**Nose resistant to fluoxetine protein 5 (nrf-5) in Caenorhabditis elegans [Q93796]**

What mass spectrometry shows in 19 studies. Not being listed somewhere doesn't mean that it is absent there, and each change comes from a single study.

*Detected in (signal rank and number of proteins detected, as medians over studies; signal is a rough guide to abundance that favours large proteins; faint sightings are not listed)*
* adult worm [#550 of 1900 (1 study)]
* intestine [#850 of 2100 (1 study)]
* whole body [#1500 of 5200 (6 studies, 820 to 2100)]
* young adult [#2000 of 5200 (2 studies)]
* whole organism [#2000 of 4100 (6 studies, 1200 to 2900)]
* L4 larva [#2500 of 6000 (1 study)]
* whole animal [#2300 of 5000 (3 studies, 1900 to 3000)]

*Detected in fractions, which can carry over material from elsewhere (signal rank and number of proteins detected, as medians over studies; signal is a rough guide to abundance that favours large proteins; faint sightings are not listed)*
* L4 larva, mitochondria [#1000 of 5900 (1 study)]

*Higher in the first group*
* single whole adult Caenorhabditis elegans worms | adult day 10 vs adult day 1 | 4.9× (n=10)
* single whole adult Caenorhabditis elegans worms | adult day 5 vs adult day 1 | 4× (n=11)
* whole adult C. elegans worms | day 15 vs day 1 of adulthood, wild type | 1.9× (n=4)

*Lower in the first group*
* single whole aged Caenorhabditis elegans worms | mobility class C vs mobility class A | 4.1× (n=10)
* single whole aged Caenorhabditis elegans worms | mobility class C vs mobility class B | 3.7× (n=10)
* whole adult C. elegans worms | daf-2(e1370) vs wild type, both at day 15 of adulthood | 2.2× (n=4)

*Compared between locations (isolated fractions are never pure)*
* Caenorhabditis elegans | gonad vs intestine, single-worm tissue | 19× lower (n=6)
* Caenorhabditis elegans | gonad vs intestine, tissue pooled from five worms | 28× lower (n=4)
* Caenorhabditis elegans | gonad vs intestine | 41× lower (n=3)